Title: ATP synthase gamma chain (atpG) in Bacteroides thetaiotaomicron

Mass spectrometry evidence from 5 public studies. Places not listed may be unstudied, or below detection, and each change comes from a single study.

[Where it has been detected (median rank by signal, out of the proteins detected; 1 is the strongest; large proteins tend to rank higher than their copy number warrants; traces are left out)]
- cultured cells (Bacteroides thetaiotaomicron with Agathobacter rectalis) [rank 480 of 2000 (1 study)]
- cultured cells [rank 780 of 1900 (4 studies, 430 to 950)]

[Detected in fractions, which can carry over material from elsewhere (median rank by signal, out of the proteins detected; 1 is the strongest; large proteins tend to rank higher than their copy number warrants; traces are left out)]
- cultured cells, membranes [rank 630 of 3200 (1 study)]

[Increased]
- mucin vs glucose as sole carbon source [Bacteroides thetaiotaomicron VPI-5482 cultures in minimal medium]: 2.2× (n=3)
- soy protein vs glucose as sole carbon source [Bacteroides thetaiotaomicron VPI-5482 cultures in minimal medium]: 2× (n=3)
- yeast protein vs glucose as sole carbon source [Bacteroides thetaiotaomicron VPI-5482 cultures in minimal medium]: 2× (n=3)